**Large ribosomal subunit protein uL16 (RPL10) in Candida albicans**

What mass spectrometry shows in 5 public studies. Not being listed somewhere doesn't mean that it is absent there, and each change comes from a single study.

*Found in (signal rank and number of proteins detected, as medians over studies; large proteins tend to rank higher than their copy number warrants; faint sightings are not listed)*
cultured cells | no. 70 of 3600 (3 studies, 44 to 81)
bone marrow-derived macrophages (Mus musculus with Candida albicans) | no. 330 of 9300 (1 study)

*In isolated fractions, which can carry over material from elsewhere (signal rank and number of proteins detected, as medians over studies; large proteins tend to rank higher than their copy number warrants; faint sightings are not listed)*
cultured cells, mitochondria | no. 570 of 2000 (1 study)

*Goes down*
Candida albicans SC5314 cells | Lee medium vs YNB minimal medium | 1.9× (n=4)